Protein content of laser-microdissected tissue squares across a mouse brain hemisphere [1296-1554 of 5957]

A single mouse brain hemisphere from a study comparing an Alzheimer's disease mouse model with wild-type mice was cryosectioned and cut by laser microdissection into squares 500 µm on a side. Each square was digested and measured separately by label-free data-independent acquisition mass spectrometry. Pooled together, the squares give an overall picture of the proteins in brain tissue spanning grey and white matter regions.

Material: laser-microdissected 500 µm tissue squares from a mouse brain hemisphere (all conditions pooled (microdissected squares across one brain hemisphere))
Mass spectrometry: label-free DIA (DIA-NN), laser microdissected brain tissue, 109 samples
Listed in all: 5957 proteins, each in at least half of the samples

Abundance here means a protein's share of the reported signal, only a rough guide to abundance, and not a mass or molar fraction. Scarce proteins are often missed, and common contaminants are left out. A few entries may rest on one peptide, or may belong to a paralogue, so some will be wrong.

| rank | symbol | name | amount (%) | detected in |
| --- | --- | --- | --- | --- |
| 1296 | Ddx17 | Probable ATP-dependent RNA helicase DDX17 | 0.013 | 109/109 |
| 1297 | Clpp | ATP-dependent Clp protease proteolytic subunit, mitochondrial | 0.013 | 106/109 |
| 1298 | Slc12a2 | Solute carrier family 12 member 2 | 0.013 | 109/109 |
| 1299 | Timm13 | Mitochondrial import inner membrane translocase subunit Tim13 | 0.013 | 106/109 |
| 1300 | Syt7 | Synaptotagmin-7 | 0.013 | 109/109 |
| 1301 | Tmem30a | Cell cycle control protein 50A | 0.013 | 109/109 |
| 1302 | Pdk1 | [Pyruvate dehydrogenase (acetyl-transferring)] kinase isozyme 1, mitochondrial | 0.013 | 109/109 |
| 1303 | Pick1 | PRKCA-binding protein | 0.013 | 109/109 |
| 1304 | Nrxn3 | Neurexin-3 | 0.013 | 109/109 |
| 1305 | Exoc7 | Exocyst complex component 7 | 0.013 | 109/109 |
| 1306 | Rnf14 | E3 ubiquitin-protein ligase RNF14 | 0.013 | 109/109 |
| 1307 | Bphl | Serine hydrolase BPHL | 0.013 | 109/109 |
| 1308 | Sord | Sorbitol dehydrogenase | 0.013 | 109/109 |
| 1309 | Nmt2 | Glycylpeptide N-tetradecanoyltransferase 2 | 0.013 | 109/109 |
| 1310 | Comtd1 | Catechol O-methyltransferase domain-containing protein 1 | 0.013 | 109/109 |
| 1311 | Mgll | Monoglyceride lipase | 0.013 | 107/109 |
| 1312 | Bcl2l1 | Bcl-2-like protein 1 | 0.013 | 109/109 |
| 1313 | C1qa | Complement C1q subcomponent subunit A | 0.013 | 109/109 |
| 1314 | Anp32b | Acidic leucine-rich nuclear phosphoprotein 32 family member B | 0.013 | 94/109 |
| 1315 | Ap3b2 | AP-3 complex subunit beta-2 | 0.013 | 109/109 |
| 1316 | Il1rapl1 | Interleukin-1 receptor accessory protein-like 1 | 0.013 | 104/109 |
| 1317 | Ugp2 | UTP--glucose-1-phosphate uridylyltransferase | 0.013 | 109/109 |
| 1318 | Celf2 | CUGBP Elav-like family member 2 | 0.013 | 105/109 |
| 1319 | Rmdn3 | Regulator of microtubule dynamics protein 3 | 0.013 | 109/109 |
| 1320 | Erlin2 | Erlin-2 | 0.013 | 109/109 |
| 1321 | Mecp2 | Methyl-CpG-binding protein 2 | 0.013 | 108/109 |
| 1322 | Ass1 | Argininosuccinate synthase | 0.013 | 109/109 |
| 1323 | Ivd | Isovaleryl-CoA dehydrogenase, mitochondrial | 0.013 | 109/109 |
| 1324 | Fgf12 | Fibroblast growth factor 12 | 0.013 | 108/109 |
| 1325 | Gad2 | Glutamate decarboxylase 2 | 0.013 | 108/109 |
| 1326 | Timm10 | Mitochondrial import inner membrane translocase subunit Tim10 | 0.013 | 109/109 |
| 1327 | Nme2 | Nucleoside diphosphate kinase B | 0.013 | 109/109 |
| 1328 | Sec31a | Protein transport protein Sec31A | 0.013 | 109/109 |
| 1329 | Rpl38 | Large ribosomal subunit protein eL38 | 0.013 | 99/109 |
| 1330 | Tmx4 | Thioredoxin-related transmembrane protein 4 | 0.013 | 109/109 |
| 1331 | Pon2 | Serum paraoxonase/arylesterase 2 | 0.013 | 109/109 |
| 1332 | Rasgrf1 | Ras-specific guanine nucleotide-releasing factor 1 | 0.013 | 109/109 |
| 1333 | Rnpep | Aminopeptidase B | 0.013 | 109/109 |
| 1334 | Pacsin2 | Protein kinase C and casein kinase substrate in neurons protein 2 | 0.013 | 109/109 |
| 1335 | Tardbp | TAR DNA-binding protein 43 | 0.013 | 109/109 |
| 1336 | Acadm | Medium-chain specific acyl-CoA dehydrogenase, mitochondrial | 0.013 | 109/109 |
| 1337 | Rabgap1 | Rab GTPase-activating protein 1 | 0.013 | 109/109 |
| 1338 | Nploc4 | Nuclear protein localization protein 4 homolog | 0.013 | 109/109 |
| 1339 | Mocs3 | Adenylyltransferase and sulfurtransferase MOCS3 | 0.013 | 109/109 |
| 1340 | Cept1 | Choline/ethanolaminephosphotransferase 1 | 0.013 | 103/109 |
| 1341 | Cenpv | Centromere protein V | 0.012 | 109/109 |
| 1342 | Scn2b | Sodium channel regulatory subunit beta-2 | 0.012 | 109/109 |
| 1343 | Cfl2 | Cofilin-2 | 0.012 | 109/109 |
| 1344 | Phactr1 | Phosphatase and actin regulator 1 | 0.012 | 108/109 |
| 1345 | Dnaja3 | DnaJ homolog subfamily A member 3, mitochondrial | 0.012 | 109/109 |
| 1346 | Eef1d | Elongation factor 1-delta | 0.012 | 106/109 |
| 1347 | Nudc | Nuclear migration protein nudC | 0.012 | 109/109 |
| 1348 | Myl12b | Myosin regulatory light chain 12B | 0.012 | 109/109 |
| 1349 | Sri | Sorcin | 0.012 | 109/109 |
| 1350 | Q9CPS8 | Small membrane A-kinase anchor protein | 0.012 | 109/109 |
| 1351 | Tars1 | Threonine--tRNA ligase 1, cytoplasmic | 0.012 | 109/109 |
| 1352 | Snta1 | Alpha-1-syntrophin | 0.012 | 109/109 |
| 1353 | Pitpnm2 | Membrane-associated phosphatidylinositol transfer protein 2 | 0.012 | 109/109 |
| 1354 | Fdps | Farnesyl pyrophosphate synthase | 0.012 | 109/109 |
| 1355 | Rpn2 | Dolichyl-diphosphooligosaccharide--protein glycosyltransferase subunit 2 | 0.012 | 109/109 |
| 1356 | Atp5mk | ATP synthase F(0) complex subunit k, mitochondrial | 0.012 | 103/109 |
| 1357 | Cpe | Carboxypeptidase E | 0.012 | 109/109 |
| 1358 | Scai | Protein SCAI | 0.012 | 109/109 |
| 1359 | Inpp5a | Inositol polyphosphate-5-phosphatase A | 0.012 | 109/109 |
| 1360 | Ndufs5 | NADH dehydrogenase [ubiquinone] iron-sulfur protein 5 | 0.012 | 104/109 |
| 1361 | Prpf8 | Pre-mRNA-processing-splicing factor 8 | 0.012 | 109/109 |
| 1362 | Srgap3 | SLIT-ROBO Rho GTPase-activating protein 3 | 0.012 | 109/109 |
| 1363 | Atp8a2 | Phospholipid-transporting ATPase IB | 0.012 | 109/109 |
| 1364 | Atp5f1e | ATP synthase F(1) complex subunit epsilon, mitochondrial | 0.012 | 84/109 |
| 1365 | Rab12 | Ras-related protein Rab-12 | 0.012 | 109/109 |
| 1366 | Prune1 | Exopolyphosphatase PRUNE1 | 0.012 | 109/109 |
| 1367 | Uso1 | General vesicular transport factor p115 | 0.012 | 109/109 |
| 1368 | Slc32a1 | Vesicular inhibitory amino acid transporter | 0.012 | 106/109 |
| 1369 | Ppa1 | Inorganic pyrophosphatase | 0.012 | 109/109 |
| 1370 | Slc24a2 | Sodium/potassium/calcium exchanger 2 | 0.012 | 109/109 |
| 1371 | Khdrbs1 | KH domain-containing, RNA-binding, signal transduction-associated protein 1 | 0.012 | 109/109 |
| 1372 | Dnajc11 | DnaJ homolog subfamily C member 11 | 0.012 | 109/109 |
| 1373 | Srp68 | Signal recognition particle subunit SRP68 | 0.012 | 109/109 |
| 1374 | Adcy1 | Adenylate cyclase type 1 | 0.012 | 108/109 |
| 1375 | Faah | Fatty-acid amide hydrolase 1 | 0.012 | 109/109 |
| 1376 | Timm29 | Mitochondrial import inner membrane translocase subunit Tim29 | 0.012 | 104/109 |
| 1377 | Sccpdh | Saccharopine dehydrogenase-like oxidoreductase | 0.012 | 109/109 |
| 1378 | Uqcrq | Cytochrome b-c1 complex subunit 8 | 0.012 | 100/109 |
| 1379 | Mark1 | Serine/threonine-protein kinase MARK1 | 0.012 | 105/109 |
| 1380 | Kcnj3 | G protein-activated inward rectifier potassium channel 1 | 0.012 | 109/109 |
| 1381 | Rab4b | Ras-related protein Rab-4B | 0.012 | 109/109 |
| 1382 | Nisch | Nischarin | 0.012 | 109/109 |
| 1383 | Ctnnd1 | Catenin delta-1 | 0.012 | 109/109 |
| 1384 | Manf | Mesencephalic astrocyte-derived neurotrophic factor | 0.012 | 109/109 |
| 1385 | Ykt6 | Synaptobrevin homolog YKT6 | 0.012 | 109/109 |
| 1386 | Ubap2l | Ubiquitin-associated protein 2-like | 0.012 | 109/109 |
| 1387 | Mpi | Mannose-6-phosphate isomerase | 0.012 | 109/109 |
| 1388 | Setd7 | Histone-lysine N-methyltransferase SETD7 | 0.012 | 109/109 |
| 1389 | Akr1b10 | Aldo-keto reductase family 1, member B10 (aldose reductase) | 0.012 | 104/109 |
| 1390 | Tmx3 | Protein disulfide-isomerase TMX3 | 0.012 | 109/109 |
| 1391 | Dlgap1 | Disks large-associated protein 1 | 0.012 | 107/109 |
| 1392 | Asap1 | Arf-GAP with SH3 domain, ANK repeat and PH domain-containing protein 1 | 0.012 | 109/109 |
| 1393 | Ranbp1 | Ran-specific GTPase-activating protein | 0.012 | 104/109 |
| 1394 | Ppm1h | Protein phosphatase 1H | 0.012 | 107/109 |
| 1395 | Eif3c | Eukaryotic translation initiation factor 3 subunit C | 0.012 | 109/109 |
| 1396 | Nlgn2 | Neuroligin-2 | 0.012 | 109/109 |
| 1397 | Nudcd3 | NudC domain-containing protein 3 | 0.012 | 109/109 |
| 1398 | Nol3 | Nucleolar protein 3 | 0.012 | 109/109 |
| 1399 | Snx3 | Sorting nexin-3 | 0.012 | 107/109 |
| 1400 | Apbb1 | Amyloid beta precursor protein binding family B member 1 | 0.012 | 109/109 |
| 1401 | Clstn1 | Calsyntenin-1 | 0.012 | 109/109 |
| 1402 | Glrx | Glutaredoxin-1 | 0.012 | 95/109 |
| 1403 | Tmem35a | Novel acetylcholine receptor chaperone | 0.012 | 88/109 |
| 1404 | Kcnj10 | ATP-sensitive inward rectifier potassium channel 10 | 0.012 | 109/109 |
| 1405 | Mat2b | Methionine adenosyltransferase 2 subunit beta | 0.012 | 104/109 |
| 1406 | Pck2 | Phosphoenolpyruvate carboxykinase [GTP], mitochondrial | 0.012 | 109/109 |
| 1407 | Dock3 | Dedicator of cytokinesis protein 3 | 0.012 | 109/109 |
| 1408 | Acaa2 | 3-ketoacyl-CoA thiolase, mitochondrial | 0.012 | 109/109 |
| 1409 | Mrrf | Ribosome-recycling factor, mitochondrial | 0.012 | 109/109 |
| 1410 | Hint2 | Adenosine 5'-monophosphoramidase HINT2 | 0.012 | 109/109 |
| 1411 | Gsn | Gelsolin | 0.012 | 105/109 |
| 1412 | Mras | Ras-related protein M-Ras | 0.012 | 103/109 |
| 1413 | Hsd3b6 | 3 beta-hydroxysteroid dehydrogenase/Delta 5-->4-isomerase type 6 | 0.012 | 90/109 |
| 1414 | Fermt2 | Fermitin family homolog 2 | 0.012 | 109/109 |
| 1415 | Rabggta | Geranylgeranyl transferase type-2 subunit alpha | 0.012 | 109/109 |
| 1416 | Arfgap1 | ADP-ribosylation factor GTPase-activating protein 1 | 0.012 | 109/109 |
| 1417 | Rptor | Regulatory-associated protein of mTOR | 0.012 | 109/109 |
| 1418 | Elavl1 | ELAV-like protein 1 | 0.012 | 107/109 |
| 1419 | Asah1 | Acid ceramidase | 0.012 | 109/109 |
| 1420 | Clvs1 | Clavesin-1 | 0.012 | 108/109 |
| 1421 | Sh3glb1 | Endophilin-B1 | 0.012 | 109/109 |
| 1422 | Camk1d | Calcium/calmodulin-dependent protein kinase type 1D | 0.012 | 107/109 |
| 1423 | Hars1 | Histidine--tRNA ligase, cytoplasmic | 0.012 | 107/109 |
| 1424 | Crk | Adapter molecule crk | 0.012 | 109/109 |
| 1425 | Mtpn | Myotrophin | 0.012 | 108/109 |
| 1426 | Aifm1 | Apoptosis-inducing factor 1, mitochondrial | 0.012 | 109/109 |
| 1427 | Nherf1 | Na(+)/H(+) exchange regulatory cofactor NHE-RF1 | 0.012 | 105/109 |
| 1428 | Rabl6 | Rab-like protein 6 | 0.012 | 109/109 |
| 1429 | Psma3 | Proteasome subunit alpha type-3 | 0.012 | 109/109 |
| 1430 | Shank1 | SH3 and multiple ankyrin repeat domains protein 1 | 0.012 | 109/109 |
| 1431 | Picalm | Phosphatidylinositol-binding clathrin assembly protein | 0.012 | 109/109 |
| 1432 | Rasgrf2 | Ras-specific guanine nucleotide-releasing factor 2 | 0.012 | 107/109 |
| 1433 | Hbb-bs | Beta-globin | 0.012 | 107/109 |
| 1434 | Map1s | Microtubule-associated protein 1S | 0.012 | 109/109 |
| 1435 | Nadk2 | NAD kinase 2, mitochondrial | 0.012 | 96/109 |
| 1436 | Prep | Prolyl endopeptidase | 0.012 | 109/109 |
| 1437 | Mtor | Serine/threonine-protein kinase mTOR | 0.012 | 109/109 |
| 1438 | Bles03 | UPF0696 protein C11orf68 homolog | 0.012 | 94/109 |
| 1439 | Erc2 | ERC protein 2 | 0.012 | 108/109 |
| 1440 | Mapk3 | Mitogen-activated protein kinase 3 | 0.012 | 103/109 |
| 1441 | Ppp2r5b | Serine/threonine-protein phosphatase 2A 56 kDa regulatory subunit beta isoform | 0.012 | 109/109 |
| 1442 | Etf1 | Eukaryotic peptide chain release factor subunit 1 | 0.011 | 106/109 |
| 1443 | Cntn2 | Contactin-2 | 0.011 | 109/109 |
| 1444 | Epn3 | Epsin-3 | 0.011 | 101/109 |
| 1445 | Iqsec2 | IQ motif and SEC7 domain-containing protein 2 | 0.011 | 108/109 |
| 1446 | Tpbg | Trophoblast glycoprotein | 0.011 | 104/109 |
| 1447 | Ufd1 | Ubiquitin recognition factor in ER-associated degradation protein 1 | 0.011 | 109/109 |
| 1448 | Map1lc3b | Microtubule-associated protein 1 light chain 3 beta | 0.011 | 95/109 |
| 1449 | Herc4 | Probable E3 ubiquitin-protein ligase HERC4 | 0.011 | 109/109 |
| 1450 | Nbea | Neurobeachin | 0.011 | 109/109 |
| 1451 | Irgq | Immunity-related GTPase family Q protein | 0.011 | 109/109 |
| 1452 | Eps15l1 | Epidermal growth factor receptor substrate 15-like 1 | 0.011 | 109/109 |
| 1453 | Rhot2 | Mitochondrial Rho GTPase 2 | 0.011 | 109/109 |
| 1454 | Hp1bp3 | Heterochromatin protein 1-binding protein 3 | 0.011 | 109/109 |
| 1455 | Dtd1 | D-aminoacyl-tRNA deacylase 1 | 0.011 | 109/109 |
| 1456 | Mpdu1 | Mannose-P-dolichol utilization defect 1 protein | 0.011 | 109/109 |
| 1457 | Oscp1 | Protein OSCP1 | 0.011 | 109/109 |
| 1458 | Psme1 | Proteasome activator complex subunit 1 | 0.011 | 109/109 |
| 1459 | Shroom2 | Protein Shroom2 | 0.011 | 109/109 |
| 1460 | Eif4g3 | Eukaryotic translation initiation factor 4 gamma 3 | 0.011 | 109/109 |
| 1461 | Efr3b | Protein EFR3 homolog B | 0.011 | 109/109 |
| 1462 | Adcy9 | Adenylate cyclase type 9 | 0.011 | 109/109 |
| 1463 | Ubr4 | E3 ubiquitin-protein ligase UBR4 | 0.011 | 109/109 |
| 1464 | Tomm40 | Mitochondrial import receptor subunit TOM40 homolog | 0.011 | 109/109 |
| 1465 | Dhrs4 | Dehydrogenase/reductase SDR family member 4 | 0.011 | 87/109 |
| 1466 | Eif3b | Eukaryotic translation initiation factor 3 subunit B | 0.011 | 109/109 |
| 1467 | Bcs1l | Mitochondrial chaperone BCS1 | 0.011 | 109/109 |
| 1468 | Eif4g2 | Eukaryotic translation initiation factor 4 gamma 2 | 0.011 | 109/109 |
| 1469 | Dazap1 | DAZ-associated protein 1 | 0.011 | 109/109 |
| 1470 | Hnrnph3 | Heterogeneous nuclear ribonucleoprotein H3 | 0.011 | 109/109 |
| 1471 | Kyat3 | Kynurenine--oxoglutarate transaminase 3 | 0.011 | 109/109 |
| 1472 | Pitpnm1 | Membrane-associated phosphatidylinositol transfer protein 1 | 0.011 | 109/109 |
| 1473 | Prps1l1 | Ribose-phosphate diphosphokinase | 0.011 | 101/109 |
| 1474 | Armc8 | Armadillo repeat-containing protein 8 | 0.011 | 109/109 |
| 1475 | Fbxo41 | F-box only protein 41 | 0.011 | 109/109 |
| 1476 | Fah | Fumarylacetoacetase | 0.011 | 109/109 |
| 1477 | Prkar1b | cAMP-dependent protein kinase type I-beta regulatory subunit | 0.011 | 109/109 |
| 1478 | Hnrnpa0 | Heterogeneous nuclear ribonucleoprotein A0 | 0.011 | 105/109 |
| 1479 | Farp1 | FERM, ARHGEF and pleckstrin domain-containing protein 1 | 0.011 | 109/109 |
| 1480 | Kalrn | Kalirin | 0.011 | 108/109 |
| 1481 | Vwa5a | von Willebrand factor A domain-containing protein 5A | 0.011 | 109/109 |
| 1482 | Capn5 | Calpain-5 | 0.011 | 109/109 |
| 1483 | Sqstm1 | Sequestosome-1 | 0.011 | 101/109 |
| 1484 | Snrpd1 | Small nuclear ribonucleoprotein Sm D1 | 0.011 | 109/109 |
| 1485 | Mpp1 | 55 kDa erythrocyte membrane protein | 0.011 | 106/109 |
| 1486 | Adam11 | Disintegrin and metalloproteinase domain-containing protein 11 | 0.011 | 108/109 |
| 1487 | Isyna1 | Inositol-3-phosphate synthase 1 | 0.011 | 109/109 |
| 1488 | Arl8b | ADP-ribosylation factor-like protein 8B | 0.011 | 93/109 |
| 1489 | Strn4 | Striatin-4 | 0.011 | 109/109 |
| 1490 | Rap1gap2 | Rap1 GTPase-activating protein 2 | 0.011 | 109/109 |
| 1491 | Sh3kbp1 | SH3 domain-containing kinase-binding protein 1 | 0.011 | 108/109 |
| 1492 | Map7d2 | MAP7 domain-containing protein 2 | 0.011 | 109/109 |
| 1493 | Agk | Acylglycerol kinase, mitochondrial | 0.011 | 109/109 |
| 1494 | Nolc1 | Nucleolar and coiled-body phosphoprotein 1 | 0.011 | 108/109 |
| 1495 | Numbl | Numb-like protein | 0.011 | 99/109 |
| 1496 | Tbca | Tubulin-specific chaperone A | 0.011 | 104/109 |
| 1497 | Cnpy2 | Protein canopy homolog 2 | 0.011 | 108/109 |
| 1498 | Kcnab2 | Voltage-gated potassium channel subunit beta-2 | 0.011 | 108/109 |
| 1499 | Sub1 | Activated RNA polymerase II transcriptional coactivator p15 | 0.011 | 102/109 |
| 1500 | Ndufaf3 | NADH dehydrogenase [ubiquinone] 1 alpha subcomplex assembly factor 3 | 0.011 | 109/109 |
| 1501 | Vps33b | Vacuolar protein sorting-associated protein 33B | 0.011 | 109/109 |
| 1502 | Aqp4 | Aquaporin-4 | 0.011 | 102/109 |
| 1503 | Nrxn1 | Neurexin-1 | 0.011 | 109/109 |
| 1504 | Wdfy3 | WD repeat and FYVE domain-containing protein 3 | 0.011 | 109/109 |
| 1505 | Adh5 | Alcohol dehydrogenase class-3 | 0.011 | 100/109 |
| 1506 | Arpc5 | Actin-related protein 2/3 complex subunit 5 | 0.011 | 97/109 |
| 1507 | Dip2a | Disco-interacting protein 2 homolog A | 0.011 | 109/109 |
| 1508 | Rgs17 | Regulator of G-protein signaling 17 | 0.011 | 109/109 |
| 1509 | Cadps2 | Calcium-dependent secretion activator 2 | 0.011 | 109/109 |
| 1510 | Cfap418 | Cilia- and flagella-associated protein 418 | 0.011 | 109/109 |
| 1511 | Olfm1 | Noelin | 0.011 | 107/109 |
| 1512 | Chchd3 | MICOS complex subunit Mic19 | 0.011 | 99/109 |
| 1513 | Ctnna1 | Catenin alpha-1 | 0.011 | 109/109 |
| 1514 | Hsdl1 | Inactive hydroxysteroid dehydrogenase-like protein 1 | 0.011 | 107/109 |
| 1515 | Ndufaf2 | NADH dehydrogenase [ubiquinone] 1 alpha subcomplex assembly factor 2 | 0.011 | 109/109 |
| 1516 | Slc38a3 | Sodium-coupled neutral amino acid transporter 3 | 0.011 | 109/109 |
| 1517 | Myl9 | Myosin regulatory light polypeptide 9 | 0.011 | 98/109 |
| 1518 | Ndufb4 | NADH dehydrogenase [ubiquinone] 1 beta subcomplex subunit 4 | 0.011 | 95/109 |
| 1519 | Ndrg1 | Protein NDRG1 | 0.011 | 109/109 |
| 1520 | Crat | Carnitine O-acetyltransferase | 0.011 | 109/109 |
| 1521 | Rmc1 | Regulator of MON1-CCZ1 complex | 0.011 | 109/109 |
| 1522 | Ssrp1 | FACT complex subunit SSRP1 | 0.011 | 106/109 |
| 1523 | Syne1 | Nesprin-1 | 0.011 | 109/109 |
| 1524 | Dlg1 | Disks large homolog 1 | 0.011 | 105/109 |
| 1525 | Hook3 | Protein Hook homolog 3 | 0.011 | 109/109 |
| 1526 | Slc25a27 | Mitochondrial uncoupling protein 4 | 0.011 | 109/109 |
| 1527 | Hsd17b4 | Peroxisomal multifunctional enzyme type 2 | 0.011 | 108/109 |
| 1528 | Vwa8 | von Willebrand factor A domain-containing protein 8 | 0.011 | 109/109 |
| 1529 | Actr1a | Alpha-centractin | 0.011 | 104/109 |
| 1530 | Psmd13 | 26S proteasome non-ATPase regulatory subunit 13 | 0.011 | 109/109 |
| 1531 | Sec11c | Signal peptidase complex catalytic subunit SEC11C | 0.011 | 109/109 |
| 1532 | Tars3 | Threonine--tRNA ligase 2, cytoplasmic | 0.011 | 109/109 |
| 1533 | Agfg1 | Arf-GAP domain and FG repeat-containing protein 1 | 0.011 | 109/109 |
| 1534 | Pam | Peptidyl-glycine alpha-amidating monooxygenase | 0.011 | 96/109 |
| 1535 | Alb | Albumin | 0.011 | 109/109 |
| 1536 | Naa15 | N-alpha-acetyltransferase 15, NatA auxiliary subunit | 0.011 | 109/109 |
| 1537 | Plxnb1 | Plexin-B1 | 0.011 | 109/109 |
| 1538 | Bltp1 | Bridge-like lipid transfer protein family member 1 | 0.01 | 109/109 |
| 1539 | Esyt1 | Extended synaptotagmin-1 | 0.01 | 109/109 |
| 1540 | Aldh9a1 | 4-trimethylaminobutyraldehyde dehydrogenase | 0.01 | 107/109 |
| 1541 | Csrp1 | Cysteine and glycine-rich protein 1 | 0.01 | 104/109 |
| 1542 | Hapln2 | Hyaluronan and proteoglycan link protein 2 | 0.01 | 87/109 |
| 1543 | Itfg1 | T-cell immunomodulatory protein | 0.01 | 109/109 |
| 1544 | Stam | Signal transducing adapter molecule 1 | 0.01 | 109/109 |
| 1545 | Pitpnc1 | Cytoplasmic phosphatidylinositol transfer protein 1 | 0.01 | 106/109 |
| 1546 | Arhgef7 | Rho guanine nucleotide exchange factor 7 | 0.01 | 109/109 |
| 1547 | Apmap | Adipocyte plasma membrane-associated protein | 0.01 | 109/109 |
| 1548 | Ly6h | Lymphocyte antigen 6H | 0.01 | 109/109 |
| 1549 | Prr7 | Proline-rich protein 7 | 0.01 | 103/109 |
| 1550 | Kif5b | Kinesin-1 heavy chain | 0.01 | 109/109 |
| 1551 | Pygl | Glycogen phosphorylase, liver form | 0.01 | 108/109 |
| 1552 | Ipo7 | Importin-7 | 0.01 | 109/109 |
| 1553 | Lin7a | Protein lin-7 homolog A | 0.01 | 87/109 |
| 1554 | Pgd | 6-phosphogluconate dehydrogenase, decarboxylating | 0.01 | 109/109 |